Title: Ethanol exposure for 48 hours in human VL-17A hepatoma cells expressing ADH and CYP2E1 (rows 1–281 of 563)

VL-17A cells are HepG2 hepatoma cells engineered to express alcohol dehydrogenase and CYP2E1, so they can oxidise ethanol to acetaldehyde and generate reactive oxygen species as liver cells do. Cells were cultured for 48 hours with or without 100 mM ethanol as a cell model of alcohol-associated hepatitis, a condition in which hepatocyte senescence has been implicated. Whole-cell proteomes were compared by label-free data-independent mass spectrometry.

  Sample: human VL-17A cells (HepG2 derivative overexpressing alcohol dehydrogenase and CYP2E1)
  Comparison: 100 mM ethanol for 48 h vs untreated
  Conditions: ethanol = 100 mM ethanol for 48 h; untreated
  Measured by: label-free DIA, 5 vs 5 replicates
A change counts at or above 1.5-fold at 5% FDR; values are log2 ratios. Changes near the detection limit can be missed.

Of 6116 proteins tested, 227 were higher and 336 lower in “ethanol” than in “untreated”.

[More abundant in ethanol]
Symbol,Accession,Description,Log2 ratio
CDKN2B,P42772,Cyclin-dependent kinase 4 inhibitor B,+2.7
RIT1,Q92963,GTP-binding protein Rit1,+2.0
CYP2E1,P05181,Cytochrome P450 2E1,+2.0
KLHL21,Q9UJP4,Kelch-like protein 21,+1.8
SPRY4,Q9C004,Protein sprouty homolog 4,+1.8
FOSL1,P15407,Fos-related antigen 1,+1.8
ERRFI1,Q9UJM3,ERBB receptor feedback inhibitor 1,+1.7
CLDN12,P56749,Claudin-12,+1.7
IL4R,P24394,Interleukin-4 receptor subunit alpha,+1.7
AKAP12,Q02952,A-kinase anchor protein 12,+1.6
GRPEL2,Q8TAA5,"GrpE protein homolog 2, mitochondrial",+1.6
SLC38A2,Q96QD8,Sodium-coupled neutral amino acid symporter 2,+1.6
TRIB3,Q96RU7,Tribbles homolog 3,+1.6
S100A14,Q9HCY8,Protein S100-A14,+1.5
PLEKHB2,Q96CS7,Pleckstrin homology domain-containing family B member 2,+1.5
ANTXR2,P58335,Anthrax toxin receptor 2,+1.4
NCOA7,Q8NI08,Nuclear receptor coactivator 7,+1.4
SERPINB8,P50452,Serpin B8,+1.4
GTPBP2,Q9BX10,GTP-binding protein 2,+1.4
SRARP,Q8NEQ6,Steroid receptor-associated and regulated protein,+1.4
SDC4,P31431,Syndecan-4,+1.3
JUN,P05412,Transcription factor Jun,+1.3
ASNS,P08243,Asparagine synthetase [glutamine-hydrolyzing],+1.3
CHUK,O15111,Inhibitor of nuclear factor kappa-B kinase subunit alpha,+1.3
GDF15,Q99988,Growth/differentiation factor 15,+1.3
LARP1B,A0A3B3ISF0,La-related protein 1B,+1.3
PLCXD1,Q9NUJ7,PI-PLC X domain-containing protein 1,+1.3
IFRD1,O00458,Interferon-related developmental regulator 1,+1.3
JUNB,P17275,Transcription factor JunB,+1.3
NBR1,Q14596,Next to BRCA1 gene 1 protein,+1.3
LRP10,Q7Z4F1,Low-density lipoprotein receptor-related protein 10,+1.3
JAG1,P78504,Protein jagged-1,+1.2
ACSL5,Q9ULC5,Long-chain-fatty-acid--CoA ligase 5,+1.2
IGFBP1,P08833,Insulin-like growth factor-binding protein 1,+1.2
TGFBR2,P37173,TGF-beta receptor type-2,+1.2
SERPINE1,P05121,Plasminogen activator inhibitor 1,+1.2
RHOB,P62745,Rho-related GTP-binding protein RhoB,+1.2
SPHK1,Q9NYA1,Sphingosine kinase 1,+1.2
LDLR,P01130,Low-density lipoprotein receptor,+1.2
TNS4,Q8IZW8,Tensin-4,+1.2
MAP1LC3B2/MAP1LC3B,A6NCE7,Microtubule-associated protein 1 light chain 3 beta 2,+1.2
R3HDM4,Q96D70,R3H domain-containing protein 4,+1.2
TNFRSF10A,O00220,Tumor necrosis factor receptor superfamily member 10A,+1.2
CTH,P32929,Cystathionine gamma-lyase,+1.2
SRXN1,Q9BYN0,Sulfiredoxin-1,+1.2
LRRC8E,Q6NSJ5,Volume-regulated anion channel subunit LRRC8E,+1.2
ATF3,P18847,Cyclic AMP-dependent transcription factor ATF-3,+1.2
CCPG1,Q9ULG6,Cell cycle progression protein 1,+1.2
GPRC5C,Q9NQ84,G-protein coupled receptor family C group 5 member C,+1.2
SESN2,P58004,Sestrin-2,+1.1
DCBLD2,Q96PD2,"Discoidin, CUB and LCCL domain-containing protein 2",+1.1
COX6A1,P12074,"Cytochrome c oxidase subunit 6A1, mitochondrial",+1.1
EPHA2,P29317,Ephrin type-A receptor 2,+1.1
ZFP36L1,Q07352,mRNA decay activator protein ZFP36L1,+1.1
CD55,P08174,Complement decay-accelerating factor,+1.1
RNF149,Q8NC42,E3 ubiquitin-protein ligase RNF149,+1.1
SQSTM1,Q13501,Sequestosome-1,+1.1
MAFF,Q9ULX9,Transcription factor MafF,+1.1
FZD6,O60353,Frizzled-6,+1.1
OGA,O60502,Protein O-GlcNAcase,+1.1
TNFRSF10B,O14763,Tumor necrosis factor receptor superfamily member 10B,+1.1
ARHGEF2,Q92974,Rho guanine nucleotide exchange factor 2,+1.1
MT2A,P02795,Metallothionein-2,+1.0
S100A16,Q96FQ6,Protein S100-A16,+1.0
ESAM,Q96AP7,Endothelial cell-selective adhesion molecule,+1.0
CD58,P19256,Lymphocyte function-associated antigen 3,+1.0
CDKN2A,P42771,Cyclin-dependent kinase inhibitor 2A,+1.0
CPEB4,Q17RY0,Cytoplasmic polyadenylation element-binding protein 4,+1.0
FRRS1,Q6ZNA5,Ferric-chelate reductase 1,+1.0
NAB2,Q15742,NGFI-A-binding protein 2,+1.0
ITGA2,P17301,Integrin alpha-2,+1.0
RNF19A,Q9NV58,E3 ubiquitin-protein ligase RNF19A,+0.9
CIB1,Q99828,Calcium and integrin-binding protein 1,+0.9
GPAT3,Q53EU6,Glycerol-3-phosphate acyltransferase 3,+0.9
ISG20,Q96AZ6,Interferon-stimulated gene 20 kDa protein,+0.9
SERPINB9,P50453,Serpin B9,+0.9
RIOK3,O14730,Serine/threonine-protein kinase RIO3,+0.9
SPRED2,Q7Z698,"Sprouty-related, EVH1 domain-containing protein 2",+0.9
UBXN10,Q96LJ8,UBX domain-containing protein 10,+0.9
GCLC,P48506,Glutamate--cysteine ligase catalytic subunit,+0.9
SH3RF1,Q7Z6J0,E3 ubiquitin-protein ligase SH3RF1,+0.9
MT1A,P04731,Metallothionein-1A,+0.9
S100P,P25815,Protein S100-P,+0.9
ADH1B,P00325,All-trans-retinol dehydrogenase [NAD(+)] ADH1B,+0.9
MT1F,P04733,Metallothionein-1F,+0.9
CYP2S1,Q96SQ9,Cytochrome P450 2S1,+0.9
CHMP4C,Q96CF2,Charged multivesicular body protein 4c,+0.9
SLC1A5,Q15758,Neutral amino acid transporter B(0),+0.9
BCAR3,O75815,Breast cancer anti-estrogen resistance protein 3,+0.9
ADH1C,P00326,Alcohol dehydrogenase 1C,+0.9
MBLAC2,Q68D91,Acyl-coenzyme A thioesterase MBLAC2,+0.9
NUDT19,A8MXV4,Acyl-coenzyme A diphosphatase NUDT19,+0.9
RIPOR1,Q6ZS17,Rho family-interacting cell polarization regulator 1,+0.8
METTL5,Q9NRN9,rRNA N(6)-adenosine-methyltransferase METTL5,+0.8
GARS1,P41250,Glycine--tRNA ligase,+0.8
PALLD,Q8WX93,Palladin,+0.8
TXNRD1,Q16881,"Thioredoxin reductase 1, cytoplasmic",+0.8
ADGRG6,Q86SQ4,Adhesion G-protein coupled receptor G6,+0.8
MTHFD2,P13995,"Bifunctional methylenetetrahydrofolate dehydrogenase/cyclohydrolase, mitochondrial",+0.8
GCKR,Q14397,Glucokinase regulatory protein,+0.8
VPS37B,Q9H9H4,Vacuolar protein sorting-associated protein 37B,+0.8
MBNL2,Q5VZF2,Muscleblind-like protein 2,+0.8
CDC42EP2,O14613,Cdc42 effector protein 2,+0.8
TXNIP,Q9H3M7,Thioredoxin-interacting protein,+0.8
CARMIL2,Q6F5E8,"Capping protein, Arp2/3 and myosin-I linker protein 2",+0.8
EIF2S3B,Q2VIR3,Eukaryotic translation initiation factor 2 subunit 3B,+0.8
INTS2,Q9H0H0,Integrator complex subunit 2,+0.8
S100A11,P31949,Protein S100-A11,+0.8
SLC7A1,P30825,High affinity cationic amino acid transporter 1,+0.8
SPINT1,O43278,Kunitz-type protease inhibitor 1,+0.8
CARS1,P49589,"Cysteine--tRNA ligase, cytoplasmic",+0.8
CDKN1B,P46527,Cyclin-dependent kinase inhibitor 1B,+0.8
RBM47,A0AV96,RNA-binding protein 47,+0.8
CEP57,Q86XR8,Centrosomal protein of 57 kDa,+0.8
NIP7,Q9Y221,60S ribosome subunit biogenesis protein NIP7 homolog,+0.8
SDCBP,O00560,Syntenin-1,+0.8
EVA1A,Q9H8M9,Protein eva-1 homolog A,+0.8
LAMTOR2,Q9Y2Q5,Ragulator complex protein LAMTOR2,+0.8
ACTBL2,Q562R1,Beta-actin-like protein 2,+0.8
RAB35,Q15286,Ras-related protein Rab-35,+0.8
GLS,O94925,"Glutaminase kidney isoform, mitochondrial",+0.8
SLC1A4,P43007,Neutral amino acid transporter A,+0.8
MRPS10,P82664,Small ribosomal subunit protein uS10m,+0.8
ADAM9,Q13443,Disintegrin and metalloproteinase domain-containing protein 9,+0.8
OSMR,Q99650,Oncostatin-M-specific receptor subunit beta,+0.8
YRDC,Q86U90,Threonylcarbamoyl-AMP synthase,+0.8
IRAK2,O43187,Interleukin-1 receptor-associated kinase-like 2,+0.8
RELB,Q01201,Transcription factor RelB,+0.8
PNP,P00491,Purine nucleoside phosphorylase,+0.7
ADH7,P40394,All-trans-retinol dehydrogenase [NAD(+)] ADH7,+0.7
ZAP70,P43403,Tyrosine-protein kinase ZAP-70,+0.7
PAFAH2,Q99487,"Platelet-activating factor acetylhydrolase 2, cytoplasmic",+0.7
TPBG,Q13641,Trophoblast glycoprotein,+0.7
RUNX1,Q01196,Runt-related transcription factor 1,+0.7
MAFK,O60675,Transcription factor MafK,+0.7
BTN2A1,Q7KYR7,Butyrophilin subfamily 2 member A1,+0.7
ANGPTL8,Q6UXH0,Angiopoietin-like protein 8,+0.7
CYP27A1,Q02318,"Sterol 26-hydroxylase, mitochondrial",+0.7
FBXO22,Q8NEZ5,F-box only protein 22,+0.7
GXYLT1,Q4G148,Glucoside xylosyltransferase 1,+0.7

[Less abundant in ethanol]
Symbol,Accession,Description,Log2 ratio
CEBPA,P49715,CCAAT/enhancer-binding protein alpha,-2.7
MBL2,P11226,Mannose-binding protein C,-2.5
PCLAF,Q15004,PCNA-associated factor,-2.5
SIVA1,O15304,Apoptosis regulatory protein Siva,-2.4
IGF2,P01344,Insulin-like growth factor 2,-2.2
ZWINT,O95229,Outer kinetochore KNL1 complex subunit ZWINT,-2.1
MCM10,Q7L590,Protein MCM10 homolog,-2.1
RAD51AP1,Q96B01,RAD51-associated protein 1,-1.8
SAA4,P35542,Serum amyloid A-4 protein,-1.8
DHFR,P00374,Dihydrofolate reductase,-1.8
UHRF1,Q96T88,E3 ubiquitin-protein ligase UHRF1,-1.8
GLUL,P15104,Glutamine synthetase,-1.7
CDC25C,P30307,M-phase inducer phosphatase 3,-1.7
HELLS,Q9NRZ9,Lymphoid-specific helicase,-1.7
UBD,O15205,Ubiquitin D,-1.7
LAMA5,O15230,Laminin subunit alpha-5,-1.6
RELN,P78509,Reelin,-1.6
BIRC5,O15392,Baculoviral IAP repeat-containing protein 5,-1.6
TIMELESS,Q9UNS1,Protein timeless homolog,-1.6
LGALS2,P05162,Galectin-2,-1.6
NUF2,Q9BZD4,Kinetochore protein Nuf2,-1.6
PCSK1N,Q9UHG2,ProSAAS,-1.5
CCDC106,Q9BWC9,Coiled-coil domain-containing protein 106,-1.5
NUSAP1,Q9BXS6,Nucleolar and spindle-associated protein 1,-1.5
NID1,P14543,Nidogen-1,-1.5
SAPCD2,Q86UD0,Suppressor APC domain-containing protein 2,-1.5
RRM2,P31350,Ribonucleoside-diphosphate reductase subunit M2,-1.5
SPC24,Q8NBT2,Kinetochore protein Spc24,-1.5
KIF20A,O95235,Kinesin-like protein KIF20A,-1.4
PGC,P20142,Gastricsin,-1.4
PROS1,P07225,Vitamin K-dependent protein S,-1.4
PEG10,Q86TG7,Retrotransposon-derived protein PEG10,-1.4
TCEA3,O75764,Transcription elongation factor A protein 3,-1.4
DLGAP5,Q15398,Disks large-associated protein 5,-1.4
DGKK,Q5KSL6,Diacylglycerol kinase kappa,-1.4
PMM1,Q92871,Phosphomannomutase 1,-1.4
RMI2,Q96E14,RecQ-mediated genome instability protein 2,-1.4
TK1,P04183,"Thymidine kinase, cytosolic",-1.4
CKAP2L,Q8IYA6,Cytoskeleton-associated protein 2-like,-1.4
AGRN,O00468,Agrin,-1.3
CENPF,P49454,Centromere protein F,-1.3
CFI,P05156,Complement factor I,-1.3
LAMB2,P55268,Laminin subunit beta-2,-1.3
HMMR,O75330,Hyaluronan mediated motility receptor,-1.3
CKS2,P33552,Cyclin-dependent kinases regulatory subunit 2,-1.3
CHAF1A,Q13111,Chromatin assembly factor 1 subunit A,-1.3
HHEX,Q03014,Hematopoietically-expressed homeobox protein HHEX,-1.3
CAVIN2,O95810,Caveolae-associated protein 2,-1.3
KANK4,Q5T7N3,KN motif and ankyrin repeat domain-containing protein 4,-1.3
VWA1,Q6PCB0,von Willebrand factor A domain-containing protein 1,-1.2
CCNB1,P14635,G2/mitotic-specific cyclin-B1,-1.2
CDC20,Q12834,Cell division cycle protein 20 homolog,-1.2
SOX12,O15370,Transcription factor SOX-12,-1.2
PHLPP1,O60346,PH domain leucine-rich repeat-containing protein phosphatase 1,-1.2
CDCA8,Q53HL2,Borealin,-1.2
C3,P01024,Complement C3,-1.2
MAGED1,Q9Y5V3,Melanoma-associated antigen D1,-1.2
KNSTRN,Q9Y448,Small kinetochore-associated protein,-1.2
ORC6,Q9Y5N6,Origin recognition complex subunit 6,-1.2
INCENP,Q9NQS7,Inner centromere protein,-1.2
PBK,Q96KB5,Lymphokine-activated killer T-cell-originated protein kinase,-1.2
TIPIN,Q9BVW5,TIMELESS-interacting protein,-1.2
FADS1,O60427,Acyl-CoA (8-3)-desaturase,-1.2
MIXL1,Q9H2W2,Homeobox protein MIXL1,-1.2
FDFT1,P37268,Squalene synthase,-1.2
PAH,P00439,Phenylalanine-4-hydroxylase,-1.2
UBE2T,Q9NPD8,Ubiquitin-conjugating enzyme E2 T,-1.1
TACC3,Q9Y6A5,Transforming acidic coiled-coil-containing protein 3,-1.1
BTBD19,C9JJ37,BTB/POZ domain-containing protein 19,-1.1
RACGAP1,Q9H0H5,Rac GTPase-activating protein 1,-1.1
MTSS1,O43312,Protein MTSS 1,-1.1
CDCA5,Q96FF9,Sororin,-1.1
LOXL4,Q96JB6,Lysyl oxidase homolog 4,-1.1
SKA3,Q8IX90,Spindle and kinetochore-associated protein 3,-1.1
SPC25,Q9HBM1,Kinetochore protein Spc25,-1.1
NDC80,O14777,Kinetochore protein NDC80 homolog,-1.1
MKI67,P46013,Proliferation marker protein Ki-67,-1.1
GPC3,P51654,Glypican-3,-1.1
FANCA,O15360,Fanconi anemia group A protein,-1.1
STMN1,P16949,Stathmin,-1.1
PLK1,P53350,Serine/threonine-protein kinase PLK1,-1.1
SERPINF1,P36955,Pigment epithelium-derived factor,-1.1
PEG3,Q9GZU2,Paternally-expressed gene 3 protein,-1.1
XBP1,P17861,X-box-binding protein 1,-1.1
CHPT1,Q8WUD6,Cholinephosphotransferase 1,-1.1
AURKB,Q96GD4,Aurora kinase B,-1.1
CIT,O14578,Citron Rho-interacting kinase,-1.1
DNMT1,P26358,DNA (cytosine-5)-methyltransferase 1,-1.1
TYMS,P04818,Thymidylate synthase,-1.1
POLD3,Q15054,DNA polymerase delta subunit 3,-1.1
UBE2C,O00762,Ubiquitin-conjugating enzyme E2 C,-1.1
CEP131,Q9UPN4,Centrosomal protein of 131 kDa,-1.1
KIF20B,Q96Q89,Kinesin-like protein KIF20B,-1.1
CFB,P00751,Complement factor B,-1.1
MASTL,Q96GX5,Serine/threonine-protein kinase greatwall,-1.0
RAD51C,O43502,DNA repair protein RAD51 homolog 3,-1.0
ANLN,Q9NQW6,Anillin,-1.0
CDCA2,Q69YH5,Cell division cycle-associated protein 2,-1.0
SPATA18,Q8TC71,Mitochondria-eating protein,-1.0
KIF22,Q14807,Kinesin-like protein KIF22,-1.0
PKN1,Q16512,Serine/threonine-protein kinase N1,-1.0
CCNA2,P20248,Cyclin-A2,-1.0
CDK1,P06493,Cyclin-dependent kinase 1,-1.0
SENP6,Q9GZR1,Sentrin-specific protease 6,-1.0
LIG1,P18858,DNA ligase 1,-1.0
MTSS2,Q765P7,Protein MTSS 2,-1.0
KIF4A,O95239,Chromosome-associated kinesin KIF4A,-1.0
SLBP,Q14493,Histone RNA hairpin-binding protein,-1.0
PCM1,Q15154,Pericentriolar material 1 protein,-1.0
GTSE1,Q9NYZ3,G2 and S phase-expressed protein 1,-1.0
ACACB,O00763,Acetyl-CoA carboxylase 2,-1.0
RNF181,Q9P0P0,E3 ubiquitin-protein ligase RNF181,-1.0
ATAD2,Q6PL18,ATPase family AAA domain-containing protein 2,-1.0
CHEK1,O14757,Serine/threonine-protein kinase Chk1,-1.0
TPX2,Q9ULW0,Targeting protein for Xklp2,-1.0
MUTYH,Q9UIF7,Adenine DNA glycosylase,-1.0
PIMREG,Q9BSJ6,Protein PIMREG,-1.0
CRYBG1,Q9Y4K1,Beta/gamma crystallin domain-containing protein 1,-1.0
FAM83D,Q9H4H8,Protein FAM83D,-1.0
PRIM2,P49643,DNA primase large subunit,-1.0
DAPK1,P53355,Death-associated protein kinase 1,-0.9
HOOK2,Q96ED9,Protein Hook homolog 2,-0.9
KIF15,Q9NS87,Kinesin-like protein KIF15,-0.9
MYLK,Q15746,"Myosin light chain kinase, smooth muscle",-0.9
DUSP9,Q99956,Dual specificity protein phosphatase 9,-0.9
PLOD2,O00469,"Procollagen-lysine,2-oxoglutarate 5-dioxygenase 2",-0.9
C4B,P0C0L5,Complement C4-B,-0.9
PRC1,O43663,Protein regulator of cytokinesis 1,-0.9
FRAS1,Q86XX4,Extracellular matrix organizing protein FRAS1,-0.9
KIF11,P52732,Kinesin-like protein KIF11,-0.9
CCNB2,O95067,G2/mitotic-specific cyclin-B2,-0.9
KIF18B,Q86Y91,Kinesin-like protein KIF18B,-0.9
TOX3,O15405,TOX high mobility group box family member 3,-0.9
S100A4,P26447,Protein S100-A4,-0.9
SORT1,Q99523,Sortilin,-0.9
SDCCAG8,Q86SQ7,Serologically defined colon cancer antigen 8,-0.9
PLEKHA7,Q6IQ23,Pleckstrin homology domain-containing family A member 7,-0.9
SPAG5,Q96R06,Sperm-associated antigen 5,-0.9
COL18A1,P39060,Collagen alpha-1(XVIII) chain,-0.9
RB1,P06400,Retinoblastoma-associated protein,-0.9
MCM3,P25205,DNA replication licensing factor MCM3,-0.9

Proteins of DNA replication and mitosis such as PCLAF, MCM10, RRM2, BIRC5, CCNA2 and kinetochore components fall with ethanol, while the CDK4/6 inhibitor CDKN2B rises, a pattern consistent with cell-cycle arrest. Amino-acid starvation and stress-response targets (ASNS, TRIB3, SLC38A2, GDF15) and immediate-early factors (JUN, JUNB, FOSL1) rise. CYP2E1 in this line comes from a transgene, and ethanol is known to stabilise CYP2E1 protein, which may contribute to its increase.